Os09g0471100 (Peroxidase) in Oryza sativa

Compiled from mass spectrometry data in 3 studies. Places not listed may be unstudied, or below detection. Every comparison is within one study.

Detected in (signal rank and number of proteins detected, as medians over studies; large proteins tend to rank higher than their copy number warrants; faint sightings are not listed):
* leaf — no. 1900 of 7800 (3 studies, 810 to 2100)
* seed — no. 3500 of 6000 (1 study)

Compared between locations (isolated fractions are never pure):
* seed vs leaf — Oryza sativa — 7-fold lower (n=3)